PI 18:0_22:4

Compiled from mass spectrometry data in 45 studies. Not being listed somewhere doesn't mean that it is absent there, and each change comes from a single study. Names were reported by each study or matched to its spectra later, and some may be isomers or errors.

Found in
- liver (Mus musculus); 5 studies
- blood plasma (Homo sapiens); 3 studies
- blood plasma (Mus musculus); 3 studies
- left ventricle (Homo sapiens); 2 studies
- skeletal muscle (Mus musculus); 2 studies
- basal ganglia (Mus musculus); 2 studies
- cerebellum (Mus musculus); 2 studies
- cerebral cortex (Mus musculus); 2 studies
- hippocampus (Mus musculus); 2 studies
- hypothalamus (Mus musculus); 2 studies
- medulla (Mus musculus); 2 studies
- midbrain (Mus musculus); 2 studies
- olfactory bulb (Mus musculus); 2 studies
- pons (Mus musculus); 2 studies
- thalamus (Mus musculus); 2 studies
- cerebrum (Mus musculus); 2 studies
- 1771 cells (Canis lupus familiaris); 1 study
- 17CM98 cells (Canis lupus familiaris); 1 study
- Abram cells (Canis lupus familiaris); 1 study
- Angus cells (Canis lupus familiaris); 1 study
- Bliley cells (Canis lupus familiaris); 1 study
- C2 cells (Canis lupus familiaris); 1 study
- CML10C2 cells (Canis lupus familiaris); 1 study
- CML6M cells (Canis lupus familiaris); 1 study
- CMT12 cells (Canis lupus familiaris); 1 study
- CMT27 cells (Canis lupus familiaris); 1 study
- CTAC cells (Canis lupus familiaris); 1 study
- Cindy-HSA cells (Canis lupus familiaris); 1 study
- D17 cells (Canis lupus familiaris); 1 study
- DH82 cells (Canis lupus familiaris); 1 study
- Den-HSA cells (Canis lupus familiaris); 1 study
- Gracie cells (Canis lupus familiaris); 1 study
- HMPOS cells (Canis lupus familiaris); 1 study
- Jones cells (Canis lupus familiaris); 1 study
- Kinsey cells (Canis lupus familiaris); 1 study
- McKinley cells (Canis lupus familiaris); 1 study
- Moresco cells (Canis lupus familiaris); 1 study
- Nike cells (Canis lupus familiaris); 1 study
- OS24 cells (Canis lupus familiaris); 1 study
- OSA8 cells (Canis lupus familiaris); 1 study
- PARKS cells (Canis lupus familiaris); 1 study
- SB cells (Canis lupus familiaris); 1 study
- STSA-1 cells (Canis lupus familiaris); 1 study
- Tyler1 cells (Canis lupus familiaris); 1 study
- Tyler2 cells (Canis lupus familiaris); 1 study
- Yamane cells (Canis lupus familiaris); 1 study
- K562 cells (Homo sapiens); 1 study
- tongue (Homo sapiens); 1 study
- subcutaneous adipose tissue (Homo sapiens); 1 study
- visceral adipose tissue (Homo sapiens); 1 study
- A375 cells (Homo sapiens); 1 study
- HCT116 spheroids (Homo sapiens); 1 study
- HT-29 spheroids (Homo sapiens); 1 study
- MDA-MB-231 cells (Homo sapiens); 1 study
- aortic valve (Homo sapiens); 1 study
- U2OS cells (Homo sapiens); 1 study
- subcutaneous adipocytes (Homo sapiens); 1 study
- MIA PaCa-2 cells (Homo sapiens); 1 study
- blood (Homo sapiens); 1 study
- Hep3B cells (Homo sapiens); 1 study
- RCC4 cells (Homo sapiens); 1 study
- HT-1080 cells (Homo sapiens); 1 study
- glioblastoma stem cells (Homo sapiens); 1 study
- adrenal gland (Mus musculus); 1 study
- brain (Mus musculus); 1 study
- brown adipose tissue (Mus musculus); 1 study
- kidney (Mus musculus); 1 study
- small intestine (Mus musculus); 1 study
- heart (Mus musculus); 1 study
- white adipose tissue (Mus musculus); 1 study
- skin (Mus musculus); 1 study
- retina (Mus musculus); 1 study
- ear skin (Mus musculus); 1 study
- lung airways (Mus musculus); 1 study
- adipose tissue (Mus musculus); 1 study
- KPC cells (Mus musculus); 1 study
- heart ventricle (Mus musculus); 1 study
- liver tumor (Mus musculus); 1 study
- spinal cord (Mus musculus); 1 study
- bone marrow-derived macrophages (Mus musculus); 1 study
- spleen (Myotis lucifugus); 1 study
- spleen (Myotis lucifugus with Pseudogymnoascus destructans); 1 study
- white adipose tissue (Myotis lucifugus); 1 study
- blood serum (Rattus norvegicus); 1 study
- gastrocnemius muscle (Rattus norvegicus); 1 study
- lung (Rattus norvegicus); 1 study

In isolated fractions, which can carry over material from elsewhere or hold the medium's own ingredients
- skeletal muscle, mitochondria (Homo sapiens); 1 study
- kidney cortex, mitochondria (Rattus norvegicus); 1 study

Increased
- dnPI3K transgene (homozygous) vs non-transgenic, females [atria of approximately 20-week-old female FVB/N mice]: 1.5-fold (n=10)
- dilated cardiomyopathy vs non-transgenic, both on standard chow [ventricles of 26-week-old female mice]: 1.6-fold (n=8)
- dilated cardiomyopathy vs non-transgenic, both on standard chow [ventricles of 26-week-old male mice]: 1.6-fold (n=7)

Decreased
- alkylglycerol diet vs standard chow, in dilated cardiomyopathy [blood plasma of 26-week-old male mice]: 1.6-fold (n=8)
- streptozotocin-induced diabetes (16 weeks) vs non-diabetic vehicle [blood plasma of adult male FVB/NJ mice]: 2.1-fold (n=6)
- Fads2 knockout vs wild type [brain of 8-10 week old male C57BL/6J mice]: 1.9-fold (n=3)
- Fads2 knockout vs wild type [brown adipose tissue of 8-10 week old male C57BL/6J mice]: 2.1-fold (n=3)
- oleic acid (24 h) vs basal medium, in wild-type PNPLA3 cells [human Hep3B cells expressing wild-type PNPLA3]: 1.6-fold (n=12)
- Fads2 knockout vs wild type [kidney of 8-10 week old male C57BL/6J mice]: 1.5-fold (n=3)
- Zeb1 stable knockdown vs shCtrl control [human MDA-MB-231 breast cancer cells]: 3.5-fold (n=9)
- Scd1-defective (Scd1 ab-2J) vs wild type [skin of 6-week-old male C57BL/6J mice]: 1.8-fold (n=5)
- FTD with GRN mutation vs controls [postmortem superior parietal white matter of human brain]: 1.6-fold (n=6)